Mus musculus Ncl Nucleolin [P09405] (entries 1 to 230 of 692)

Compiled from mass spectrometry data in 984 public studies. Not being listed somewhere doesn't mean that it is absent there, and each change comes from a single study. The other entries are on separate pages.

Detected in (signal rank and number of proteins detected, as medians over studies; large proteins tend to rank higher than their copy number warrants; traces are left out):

  Hoxb8-FL cells  #1 of 2600 (1 study)
  N9 microglia  #2 of 6300 (1 study)
  hepatoma cells  #9 of 8600 (1 study)
  blood progenitor cells  #9 of 8300 (1 study)
  preCFU-E bone marrow progenitors  #7 of 4400 (1 study)
  lymph node T cells  #9 of 7000 (1 study)
  LLC cells  #8 of 5500 (1 study)
  skin fibroblasts  #8 of 5400 (1 study)
  activated splenocytes  #8 of 5000 (1 study)
  MH22a cells  #9 of 6300 (1 study)
  spermatogonia  #10 of 5900 (2 studies)
  preMegE bone marrow progenitors  #9 of 4200 (1 study)
  B16-F10 cells  #12 of 7400 (1 study)
  E0771 cells  #11 of 6000 (1 study)
  Th17 cells  #10 of 4600 (2 studies, 5 to 16)
  spermatocytes  #13 of 7000 (1 study)
  KPK cells  #10 of 3700 (1 study)
  BMA3.1A7 cells  #13 of 5500 (1 study)
  KP-1 cells  #11 of 3600 (1 study)
  J774A.1 cells  #12 of 3200 (2 studies, 9 to 15)
  Ba/F3 cells  #15 of 4900 (3 studies, 8 to 31)
  kidney medullary cells  #14 of 4200 (1 study)
  gastruloids  #16 of 5000 (1 study)
  embryonic stem cells  #16 of 4900 (26 studies, middle half 12 to 29)
  LSK hematopoietic stem and progenitor cells  #9 of 1500 (1 study)
  CLU177 cells  #15 of 4100 (1 study)
  pluripotent stem cells  #20 of 7000 (1 study)
  somites  #21 of 7500 (1 study)
  MutuDC cells  #20 of 6400 (1 study)
  ML-1 cells  #21 of 7000 (1 study)
  anterior presomitic mesoderm  #22 of 7500 (1 study)
  IMG microglial cells  #22 of 7700 (2 studies, 14 to 31)
  spinal cord neural stem cells  #19 of 5400 (1 study)
  head  #20 of 5800 (1 study)
  LM3 cells  #20 of 5800 (1 study)
  NSC-34 cells  #21 of 6300 (1 study)
  spinal cord stem cell cultures  #20 of 4900 (1 study)
  spleen B cells  #23 of 5900 (2 studies, 18 to 28)
  RAW264.7 cells (Mus musculus with Streptococcus suis)  #16 of 2800 (1 study)
  activated B cells  #27 of 7800 (2 studies, 10 to 44)
  cytotoxic T cells  #25 of 6600 (5 studies, 23 to 36)
  T cells  #22 of 5100 (4 studies, 11 to 32)
  B16 cells  #24 of 5600 (1 study)
  CGR8 cells  #25 of 6000 (1 study)
  embryo head  #28 of 7400 (1 study)
  neocortex  #24 of 5100 (1 study)
  posterior presomitic mesoderm  #29 of 7400 (1 study)
  T-cell blasts  #22 of 4100 (1 study)
  CD8+ T cells  #28 of 6500 (15 studies, middle half 14 to 42)
  sublingual gland  #22 of 3900 (1 study)
  B cells  #28 of 6000 (3 studies, 8 to 50)
  MEF cells  #26 of 5100 (1 study)
  lung tumor-derived cells  #16 of 1800 (1 study)
  BV-2 cells  #30 of 6000 (5 studies, 15 to 73)
  induced regulatory T cells  #24 of 3800 (1 study)
  CT26 cells  #18 of 2100 (1 study)
  splenic marginal zone B cells  #28 of 4900 (1 study)
  marginal zone B cells  #28 of 4900 (1 study)
  AML cells  #30 of 5600 (1 study)
  pre-B cells  #23 of 3000 (2 studies, 11 to 35)
  naive CD8+ T cells  #30 of 4700 (2 studies, 28 to 32)
  fibroblasts  #35 of 6400 (2 studies, 33 to 37)
  thymus  #39 of 7800 (3 studies, 38 to 42)
  CD4+ T cells  #35 of 6100 (9 studies, middle half 18 to 68)
  RAW264.7 cells  #28 of 3800 (6 studies, 13 to 52)
  colon epithelium (Mus musculus with Citrobacter rodentium)  #37 of 6300 (1 study)
  Pfa1 cells  #30 of 4100 (1 study)
  cortical projection neurons  #18 of 1400 (1 study)
  J774A.1 cells (Mus musculus with Mycobacterium smegmatis)  #10 of 430 (1 study)
  lineage-negative bone marrow cells  #32 of 4000 (1 study)
  muscle satellite cells  #27 of 2700 (1 study)
  mammary tumor cells  #28 of 2800 (2 studies, 20 to 35)
  Renca cells  #16 of 920 (1 study)
  mIMCD-3 cells  #38 of 5100 (2 studies, 31 to 44)
  hematopoietic stem cells  #21 of 1500 (3 studies, 13 to 21)
  cancer-associated fibroblasts  #40 of 5500 (1 study)
  NIH-3T3 cells  #34 of 4100 (10 studies, middle half 26 to 48)
  Y1 cells  #32 of 3400 (1 study)
  NCU10K cells  #34 of 3600 (1 study)
  bone marrow pro/pre-B cells  #37 of 4200 (1 study)
  Hoxb8 progenitor cells  #40 of 4800 (1 study)
  fetal liver HSPCs  #36 of 3800 (1 study)
  pancreatic epithelial cells  #45 of 5400 (1 study)
  blastocyst  #40 of 4200 (5 studies, 28 to 90)
  tenocytes  #49 of 6200 (1 study)
  cortical GFP-negative cells  #42 of 3900 (2 studies, 33 to 50)
  intestinal organoids  #45 of 4600 (3 studies, 42 to 50)
  primary myoblasts  #48 of 5000 (2 studies, 20 to 75)
  blood basophils  #42 of 3700 (1 study)
  Neuro-2a cells  #53 of 5200 (4 studies, 22 to 110)
  iKras PDAC cells  #53 of 5100 (1 study)
  orthotopic ovarian tumor  #23 of 930 (1 study)
  activated T cells  #36 of 2300 (1 study)
  activated CD4+ T cells  #54 of 4600 (2 studies, 42 to 66)
  Th2 cells  #68 of 7200 (2 studies, 4 to 130)
  lung tumor  #56 of 5000 (2 studies, 49 to 64)
  ovary  #67 of 6900 (2 studies, 65 to 69)
  tail tendon  #40 of 2300 (1 study)
  spleen  #66 of 6100 (13 studies, middle half 50 to 88)
  Pfa1 embryonic fibroblasts  #38 of 1900 (1 study)
  spleen T cells  #51 of 3300 (1 study)
  embryonic fibroblasts  #62 of 4800 (26 studies, middle half 40 to 120)
  forearm bone  #74 of 6400 (1 study)
  PMJ2-R cells  #18 of 370 (1 study)
  immortalized macrophages  #56 of 3400 (2 studies, 18 to 94)
  lens  #53 of 3100 (2 studies, 35 to 71)
  leukemia stem cells  #74 of 6100 (2 studies, 27 to 120)
  cortical cultures (Mus musculus with Human alphaherpesvirus 1)  #62 of 4100 (1 study)
  neural progenitor cells  #47 of 2400 (3 studies, 20 to 73)
  forebrain excitatory neurons  #67 of 4700 (1 study)
  pelvis  #77 of 6100 (1 study)
  osteoclasts  #58 of 3400 (1 study)
  cardiac endothelial cells  #46 of 2100 (1 study)
  cortical cultures  #52 of 2700 (2 studies, 36 to 67)
  colon crypt stem cells  #40 of 1600 (1 study)
  MIN6 cells  #76 of 5600 (2 studies, 69 to 84)
  inhibitory forebrain neurons  #63 of 3800 (1 study)
  pancreatic cancer cells  #88 of 7100 (1 study)
  submandibular gland  #66 of 3900 (1 study)
  hematopoietic progenitor cells  #87 of 6600 (1 study)
  liver sinusoidal endothelial cells  #91 of 6500 (1 study)
  cortical neurons (Mus musculus with West Nile virus)  #79 of 4800 (1 study)
  C2C12 cells  #89 of 6100 (2 studies, 63 to 120)
  muscle stem cells  #88 of 5900 (2 studies, 85 to 90)
  naive CD4+ T cells  #68 of 3500 (4 studies, 36 to 200)
  bone marrow monocytes  #74 of 4100 (1 study)
  neural stem cells  #70 of 3600 (4 studies, 30 to 100)
  splenic CD4+ T cells  #48 of 1700 (1 study)
  small intestine  #84 of 5200 (3 studies, 59 to 380)
  bEnd.3 cells  #86 of 5300 (2 studies, 34 to 140)
  small cell lung cancer cells  #91 of 5700 (1 study)
  peritoneal exudate cells  #83 of 4700 (1 study)
  microglia  #90 of 5600 (10 studies, middle half 64 to 110)
  MPC3 cells  #61 of 2500 (1 study)
  glomerular endothelial cells  #77 of 4000 (1 study)
  alveolar type 2 cells  #77 of 3700 (1 study)
  lung adenocarcinoma cells  #95 of 5500 (1 study)
  Hepa 1-6 cells  #100 of 6100 (2 studies, 33 to 170)
  cone photoreceptors  #43 of 1100 (1 study)
  AML12 cells  #82 of 4100 (3 studies, 28 to 86)
  immortalized bone marrow-derived macrophages  #87 of 4400 (5 studies, 16 to 210)
  natural killer cells  #90 of 4600 (2 studies, 37 to 140)
  neural retina  #110 of 6200 (2 studies, 66 to 150)
  rod photoreceptors  #44 of 1100 (1 study)
  neuroblastoma tumor  #120 of 8200 (2 studies, 35 to 210)
  lymph node fibroblastic reticular cells  #72 of 2800 (1 study)
  back skin  #84 of 3600 (1 study)
  cortical thymic epithelial cells  #77 of 2900 (1 study)
  spinal cord macrophages  #130 of 8400 (1 study)
  podocytes  #110 of 5500 (2 studies, 86 to 130)
  lung fibroblasts  #120 of 7100 (1 study)
  C2C12 myoblasts  #62 of 1700 (1 study)
  forepaw  #91 of 3500 (1 study)
  bone marrow  #80 of 2600 (5 studies, 54 to 170)
  mesangial cells  #92 of 3500 (1 study)
  cardiac outflow tract  #120 of 6200 (1 study)
  adipose tissue  #130 of 6500 (1 study)
  abscess interface (Mus musculus with Staphylococcus aureus)  #75 of 2200 (1 study)
  colon absorptive progenitor cells  #65 of 1600 (1 study)
  colon epithelial cells  #110 of 4700 (5 studies, 30 to 260)
  bone marrow stromal cells  #46 of 800 (1 study)
  γδT17 cells  #130 of 6100 (1 study)
  MC3T3 cells  #37 of 480 (1 study)
  glomeruli  #170 of 9700 (1 study)
  RIL-175 cells  #76 of 1900 (1 study)
  kidney glomerulus  #160 of 8800 (1 study)
  EpH4 cells  #75 of 1800 (1 study)
  colon (Mus musculus with Citrobacter rodentium)  #120 of 4700 (1 study)
  kidney abscess (Mus musculus with Staphylococcus aureus)  #84 of 2100 (1 study)
  retina  #100 of 3000 (16 studies, middle half 68 to 140)
  liver endothelial cells  #120 of 4100 (1 study)
  preosteoclasts  #140 of 5600 (1 study)
  macrophages  #140 of 5500 (2 studies, 97 to 190)
  calvaria  #130 of 4600 (1 study)
  renal proximal tubule cells  #89 of 2000 (1 study)
  alveolar macrophages  #130 of 4000 (1 study)
  diaphragm  #160 of 6100 (1 study)
  mini-oocytes  #160 of 6000 (1 study)
  testis  #140 of 5200 (9 studies, middle half 57 to 210)
  bone marrow neutrophils  #120 of 3700 (4 studies, 40 to 280)
  cortical astrocytes  #130 of 3900 (2 studies, 120 to 130)
  large intestine  #190 of 7300 (1 study)
  colon secretory progenitor cells  #74 of 1100 (1 study)
  dentate gyrus granule cell layer  #140 of 3700 (1 study)
  hepatocytes  #150 of 3900 (5 studies, 46 to 290)
  colon tuft cells  #68 of 830 (1 study)
  3T3-L1 adipocytes  #130 of 3000 (1 study)
  pericytes  #170 of 5000 (1 study)
  ileum  #97 of 1600 (3 studies, 90 to 170)
  hepatocellular carcinoma tumor  #82 of 1100 (1 study)
  nucleus pulposus  #170 of 4300 (1 study)
  intestine  #200 of 6000 (4 studies, 32 to 590)
  cortical neurons  #180 of 4900 (9 studies, middle half 83 to 280)
  heart endothelial cells  #75 of 820 (1 study)
  lung neutrophils  #170 of 4000 (2 studies, 140 to 190)
  primary hepatocytes  #190 of 4900 (2 studies, 87 to 280)
  muscle  #160 of 3500 (1 study)
  round spermatids  #210 of 6100 (2 studies, 57 to 360)
  dorsal root ganglion macrophages  #110 of 1900 (1 study)
  blood myeloid cells  #210 of 6000 (1 study)
  jejunum  #180 of 4500 (4 studies, 100 to 980)
  paw skin  #220 of 6900 (2 studies, 200 to 240)
  distal colon  #210 of 6000 (1 study)
  bone marrow-derived macrophages  #160 of 3600 (13 studies, middle half 110 to 350)
  lung endothelial cells  #85 of 900 (1 study)
  monocytic MDSCs  #120 of 1900 (1 study)
  peritoneal mast cells  #200 of 4700 (1 study)
  hippocampal neurons  #250 of 7300 (2 studies, 120 to 380)
  reprogrammed hepatocytes  #180 of 3800 (1 study)
  astrocytes  #250 of 6800 (2 studies, 100 to 400)
  colon enterocytes  #120 of 1500 (1 study)
  ileum (Mus musculus with Schistosoma mansoni)  #99 of 1100 (1 study)
  J774A.1 macrophages  #30 of 98 (1 study)
  colon  #180 of 3400 (11 studies, middle half 140 to 220)
  embryonic heart ventricle  #68 of 500 (1 study)
  pancreas  #210 of 4800 (4 studies, 150 to 370)
  TtT/GF cells  #140 of 2000 (1 study)
  lung  #220 of 5000 (22 studies, middle half 160 to 340)
  cultured microglia  #260 of 7000 (1 study)
  skeletal muscle endothelial cells  #90 of 810 (1 study)
  morula  #160 of 2400 (4 studies, 85 to 270)
  skin  #170 of 2600 (4 studies, 130 to 190)
  glomerulus  #210 of 4200 (5 studies, 120 to 670)
  GT1-7 cells  #200 of 3700 (1 study)
  brain endothelial cells  #180 of 3100 (7 studies, 58 to 290)
  proximal colon  #260 of 5900 (1 study)
  embryonic cerebral cortex  #270 of 6200 (2 studies, 50 to 490)
  mast cells  #290 of 6600 (1 study)
  suprachiasmatic nucleus  #140 of 1500 (1 study)
  bone marrow-derived dendritic cells  #190 of 2900 (2 studies, 100 to 280)